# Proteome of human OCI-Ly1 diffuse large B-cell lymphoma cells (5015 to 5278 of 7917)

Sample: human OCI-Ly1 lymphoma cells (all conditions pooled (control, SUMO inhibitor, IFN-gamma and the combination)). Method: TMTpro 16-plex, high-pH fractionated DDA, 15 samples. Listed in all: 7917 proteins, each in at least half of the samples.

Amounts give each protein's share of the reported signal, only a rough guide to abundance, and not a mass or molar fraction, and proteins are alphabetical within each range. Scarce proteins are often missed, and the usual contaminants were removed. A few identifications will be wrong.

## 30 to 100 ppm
Gene name	Name
ABCC4	ATP-binding cassette sub-family C member 4
ACOT8	Acyl-coenzyme A thioesterase 8
ADAT1	tRNA-specific adenosine deaminase 1
ADAT2	tRNA-specific adenosine deaminase 2
ADISSP	Adipose-secreted signaling protein
AFG1L	AFG1-like ATPase
AGO3	Protein argonaute-3
ALKBH5	RNA demethylase ALKBH5
ANKRD26	Ankyrin repeat domain-containing protein 26
ANKRD27	Ankyrin repeat domain-containing protein 27
ARHGAP18	Rho GTPase-activating protein 18
ARMH3	Armadillo-like helical domain-containing protein 3
ARRDC1	Arrestin domain-containing protein 1
ATXN1L	Ataxin-1-like
BACH1	Transcription regulator protein BACH1
BCAR1	Breast cancer anti-estrogen resistance protein 1
BCAS3	BCAS3 microtubule associated cell migration factor
BCKDK	Branched-chain alpha-ketoacid dehydrogenase kinase
BRF1	Transcription factor IIIB 90 kDa subunit
BRMS1	Breast cancer metastasis-suppressor 1
C11orf68	UPF0696 protein C11orf68
C16orf87	UPF0547 protein C16orf87
C18orf21	UPF0711 protein C18orf21
C19orf25	UPF0449 protein C19orf25
C1orf122	Uncharacterized protein C1orf122
C5orf22	UPF0489 protein C5orf22
CCDC106	Coiled-coil domain-containing protein 106
CD40	Tumor necrosis factor receptor superfamily member 5
CD59	CD59 glycoprotein
CDC34	Ubiquitin-conjugating enzyme E2 R1
CDCA3	Cell division cycle-associated protein 3
CENPO	Centromere protein O
CENPT	Centromere protein T
CEP20	Centrosomal protein 20
CEP95	Centrosomal protein of 95 kDa
CFAP20	Cilia- and flagella-associated protein 20
CFL2	Cofilin-2
CHD6	Chromodomain-helicase-DNA-binding protein 6
CRBN	Protein cereblon
CRIP1	Cysteine-rich protein 1
CTH	Cystathionine gamma-lyase
CTNNB1	Catenin beta-1
CUEDC2	CUE domain-containing protein 2
CUTC	Copper homeostasis protein cutC homolog
DCAF12	DDB1- and CUL4-associated factor 12
DCLRE1C	Protein artemis
DDA1	DET1- and DDB1-associated protein 1
DGKE	Diacylglycerol kinase epsilon
DNAJC16	DnaJ homolog subfamily C member 16
DNPH1	5-hydroxymethyl-dUMP N-hydrolase
DPH2	2-(3-amino-3-carboxypropyl)histidine synthase subunit 2
DTD1	D-aminoacyl-tRNA deacylase 1
DUSP3	Dual specificity protein phosphatase 3
DVL3	Segment polarity protein dishevelled homolog DVL-3
DYNC1I1	Cytoplasmic dynein 1 intermediate chain 1
EAF2	ELL-associated factor 2
EMC10	ER membrane protein complex subunit 10
ENPP4	Bis(5'-adenosyl)-triphosphatase ENPP4
ERO1B	ERO1-like protein beta
EXO1	Exonuclease 1
EYA3	Protein phosphatase EYA3
FAAP100	Fanconi anemia core complex-associated protein 100
FAM120C	Constitutive coactivator of PPAR-gamma-like protein 2
FAM234A	Protein FAM234A
FAU	Ubiquitin-like FUBI-ribosomal protein eS30 fusion protein
FBH1	F-box DNA helicase 1
FBXO28	F-box only protein 28
FEM1B	Protein fem-1 homolog B
FERRY3	Ferry endosomal RAB5 effector complex subunit 3
FIS1	Mitochondrial fission 1 protein
FPGT	Fucose-1-phosphate guanylyltransferase
FRRS1	Ferric-chelate reductase 1
GBA2	Non-lysosomal glucosylceramidase
GBP2	Guanylate-binding protein 2
GDAP1	Ganglioside-induced differentiation-associated protein 1
GEMIN8	Gem-associated protein 8
GGNBP2	Gametogenetin-binding protein 2
GNA11	Guanine nucleotide-binding protein subunit alpha-11
GPBP1	Vasculin
GSPT2	Eukaryotic peptide chain release factor GTP-binding subunit ERF3B
GTF2A1	Transcription initiation factor IIA subunit 1
GTF2H3	General transcription factor IIH subunit 3
HDAC3	Histone deacetylase 3
HDAC6	Protein deacetylase HDAC6
HDDC3	Guanosine-3',5'-bis(diphosphate) 3'-pyrophosphohydrolase MESH1
HIKESHI	Protein Hikeshi
HIVEP1	Zinc finger protein 40
HMGN1	Non-histone chromosomal protein HMG-14
HSP90AA4P	Putative heat shock protein HSP 90-alpha A4
HTRA2	Serine protease HTRA2, mitochondrial
IFITM2	Interferon-induced transmembrane protein 2
IFRD1	Interferon-related developmental regulator 1
IFRD2	Interferon-related developmental regulator 2
IFT25	Intraflagellar transport protein 25 homolog
INO80C	INO80 complex subunit C
ITPKB	Inositol-trisphosphate 3-kinase B
ITPRID2	Protein ITPRID2
IVNS1ABP	Influenza virus NS1A-binding protein
KAT2B	Histone acetyltransferase KAT2B
KCTD10	BTB/POZ domain-containing adapter for CUL3-mediated RhoA degradation protein 3
KGD4	Alpha-ketoglutarate dehydrogenase component 4
KHNYN	Protein KHNYN
KIAA2013	Uncharacterized protein KIAA2013
KIZ	Centrosomal protein kizuna
KLF13	Krueppel-like factor 13
KLHDC3	Kelch domain-containing protein 3
KLHL11	Kelch-like protein 11
KRAS	GTPase KRas
KTI12	Protein KTI12 homolog
KYAT1	Kynurenine--oxoglutarate transaminase 1
L3MBTL3	Lethal(3)malignant brain tumor-like protein 3
LIMK1	LIM domain kinase 1
LMNA	Prelamin-A/C
LRP8	Low-density lipoprotein receptor-related protein 8
MAP2K6	Dual specificity mitogen-activated protein kinase kinase 6
MAP3K2	Mitogen-activated protein kinase kinase kinase 2
MAPK8	Mitogen-activated protein kinase 8
MCEE	Methylmalonyl-CoA epimerase, mitochondrial
MED21	Mediator of RNA polymerase II transcription subunit 21
MEF2B	Myocyte-specific enhancer factor 2B
MICU2	Calcium uptake protein 2, mitochondrial
MMGT1	ER membrane protein complex subunit 5
MOCS2	Molybdopterin synthase catalytic subunit
MRFAP1	MORF4 family-associated protein 1
MRPL18	Large ribosomal subunit protein uL18m
MRPL20	Large ribosomal subunit protein bL20m
MRPL34	Large ribosomal subunit protein bL34m
MRPL51	Large ribosomal subunit protein mL51
MRPL53	Large ribosomal subunit protein mL53
MRPS18C	Small ribosomal subunit protein bS18m
MRPS33	Small ribosomal subunit protein mS33
MTM1	Myotubularin
MTMR2	Phosphatidylinositol-3,5-bisphosphate 3-phosphatase MTMR2
N4BP3	NEDD4-binding protein 3
NAGA	Alpha-N-acetylgalactosaminidase
NAT1	Arylamine N-acetyltransferase 1
NCEH1	Neutral cholesterol ester hydrolase 1
NDUFA6	NADH dehydrogenase [ubiquinone] 1 alpha subcomplex subunit 6
NDUFB1	NADH dehydrogenase [ubiquinone] 1 beta subcomplex subunit 1
NDUFB9	NADH dehydrogenase [ubiquinone] 1 beta subcomplex subunit 9
NEK3	Serine/threonine-protein kinase Nek3
NHEJ1	Non-homologous end-joining factor 1
NIBAN3	Protein Niban 3
NPM3	Nucleoplasmin-3
NPTN	Neuroplastin
NRBP2	Nuclear receptor-binding protein 2
NTAN1	Protein N-terminal asparagine amidohydrolase
NUP35	Nucleoporin NUP35
OGFRL1	Opioid growth factor receptor-like protein 1
ORMDL2	ORM1-like protein 2
OSTC	Oligosaccharyltransferase complex subunit OSTC
PAN3	PAN2-PAN3 deadenylation complex subunit PAN3
PBX2	Pre-B-cell leukemia transcription factor 2
PDLIM2	PDZ and LIM domain protein 2
PFKFB4	6-phosphofructo-2-kinase/fructose-2,6-bisphosphatase 4
PHC3	Polyhomeotic-like protein 3
PJA2	E3 ubiquitin-protein ligase Praja-2
PLBD2	Putative phospholipase B-like 2
POLD4	DNA polymerase delta subunit 4
PPP3CB	Serine/threonine-protein phosphatase 2B catalytic subunit beta isoform
PRMT7	Protein arginine N-methyltransferase 7
PSEN1	Presenilin-1
PTGR2	Prostaglandin reductase 2
PTTG1/PTTG2/PTTG3P	Securin
PYHIN1	Pyrin and HIN domain-containing protein 1
PYROXD1	Pyridine nucleotide-disulfide oxidoreductase domain-containing protein 1
R3HCC1L	Coiled-coil domain-containing protein R3HCC1L
RAB28	Ras-related protein Rab-28
RAB43	Ras-related protein Rab-43
RAB4A	Ras-related protein Rab-4A
RAB5A	Ras-related protein Rab-5A
RAD51	DNA repair protein RAD51 homolog 1
RASA3	Ras GTPase-activating protein 3
RBM23	Probable RNA-binding protein 23
RCHY1	RING finger and CHY zinc finger domain-containing protein 1
RETSAT	All-trans-retinol 13,14-reductase
REV1	DNA repair protein REV1
RFX3	Transcription factor RFX3
RHOH	Rho-related GTP-binding protein RhoH
RIMOC1	RAB7A-interacting MON1-CCZ1 complex subunit 1
RLIM	E3 ubiquitin-protein ligase RLIM
RNF149	E3 ubiquitin-protein ligase RNF149
RNF220	E3 ubiquitin-protein ligase RNF220
RPS6KB2	Ribosomal protein S6 kinase beta-2
RRAGA	Ras-related GTP-binding protein A
RUBCN	Run domain Beclin-1-interacting and cysteine-rich domain-containing protein
RUBCNL	Protein associated with UVRAG as autophagy enhancer
SAP30	Histone deacetylase complex subunit SAP30
SASH3	SAM and SH3 domain-containing protein 3
SECISBP2L	Selenocysteine insertion sequence-binding protein 2-like
SEMA4B	Semaphorin-4B
SERGEF	Secretion-regulating guanine nucleotide exchange factor
SIL1	Nucleotide exchange factor SIL1
SLC20A1	Sodium-dependent phosphate transporter 1
SLC25A17	Peroxisomal membrane protein PMP34
SLC35A4	SLC35A4 upstream open reading frame protein
SLC39A14	Metal cation symporter ZIP14
SLC6A6	Sodium- and chloride-dependent taurine transporter
SLC7A5	Large neutral amino acids transporter small subunit 1
SMAP1	Stromal membrane-associated protein 1
SNIP1	Smad nuclear-interacting protein 1
SNX15	Sorting nexin-15
SNX30	Sorting nexin-30
SNX8	Sorting nexin-8
SPI1	Transcription factor PU.1
SPINDOC	Spindlin interactor and repressor of chromatin-binding protein
SQOR	Sulfide:quinone oxidoreductase, mitochondrial
SSR4	Translocon-associated protein subunit delta
STARD7	StAR-related lipid transfer protein 7, mitochondrial
STX16	Syntaxin-16
SUV39H1	Histone-lysine N-methyltransferase SUV39H1
SYNGR2	Synaptogyrin-2
TAF10	Transcription initiation factor TFIID subunit 10
TBC1D17	TBC1 domain family member 17
TFAP4	Transcription factor AP-4
TFEB	Transcription factor EB
TMED1	Transmembrane emp24 domain-containing protein 1
TMEM131	Transmembrane protein 131
TMTC3	Protein O-mannosyl-transferase TMTC3
TMUB2	Transmembrane and ubiquitin-like domain-containing protein 2
TNFRSF10A	Tumor necrosis factor receptor superfamily member 10A
TNKS	Poly [ADP-ribose] polymerase tankyrase-1
TOR1A	Torsin-1A
TOX	Thymocyte selection-associated high mobility group box protein TOX
TPM1	Tropomyosin alpha-1 chain
TPM4	Tropomyosin 4
TRAPPC13	Trafficking protein particle complex subunit 13
TRIM32	E3 ubiquitin-protein ligase TRIM32
TRIM41	E3 ubiquitin-protein ligase TRIM41
TRPV2	Transient receptor potential cation channel subfamily V member 2
TSEN2	tRNA-splicing endonuclease subunit Sen2
TSPAN14	Tetraspanin-14
TTC19	Tetratricopeptide repeat protein 19, mitochondrial
TTC39C	Tetratricopeptide repeat protein 39C
TUBB1	Tubulin beta-1 chain
TXNL4B	Thioredoxin-like protein 4B
TYSND1	Peroxisomal leader peptide-processing protease
TYW1/TYW1B	S-adenosyl-L-methionine-dependent tRNA 4-demethylwyosine synthase TYW1
UBASH3B	Ubiquitin-associated and SH3 domain-containing protein B
UBL7	Ubiquitin-like protein 7
UBTD2/UBTD1	Ubiquitin domain-containing protein 2
ULK3	Serine/threonine-protein kinase ULK3
UPRT	Uracil phosphoribosyltransferase homolog
UXS1	UDP-glucuronic acid decarboxylase 1
VPS72	Vacuolar protein sorting-associated protein 72 homolog
WDR13	WD repeat-containing protein 13
WDR45	WD repeat domain phosphoinositide-interacting protein 4
WDR77	Methylosome protein WDR77
WNK2	Serine/threonine-protein kinase WNK2
WWP1	NEDD4-like E3 ubiquitin-protein ligase WWP1
YIPF4	Protein YIPF4
ZBTB14	Zinc finger and BTB domain-containing protein 14
ZBTB8OS	Protein archease
ZFYVE21	Zinc finger FYVE domain-containing protein 21
ZHX3	Zinc fingers and homeoboxes protein 3
ZNF146	Zinc finger protein OZF
ZNF296	Zinc finger protein 296
ZNF445	Zinc finger protein 445
ZNF608	Zinc finger protein 608
ZNF639	Zinc finger protein 639
ZNF655	Zinc finger protein 655
ZNF668	Zinc finger protein 668
ZNF827	Zinc finger protein 827
ZNF92	Zinc finger protein 92